# NAR1 (Protein NAR1), Arabidopsis thaliana

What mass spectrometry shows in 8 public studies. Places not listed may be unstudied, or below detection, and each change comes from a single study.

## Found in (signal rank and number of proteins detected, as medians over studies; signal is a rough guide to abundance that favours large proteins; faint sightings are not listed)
- cell suspension culture  #1800 of 4800 (1 study)
- cultured cells  #2100 of 3500 (3 studies, 1700 to 2400)
- whole plant  #4000 of 8500 (2 studies, 3700 to 4400)
- seed  #4400 of 7800 (1 study)

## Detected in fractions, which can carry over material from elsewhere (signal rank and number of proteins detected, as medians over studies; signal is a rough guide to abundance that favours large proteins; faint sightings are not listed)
- cell suspension culture, soluble fraction  #1300 of 6000 (1 study)

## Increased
- carbon starvation vs control with carbon [Arabidopsis thaliana Col-0 plants]: 3.5x (n=4)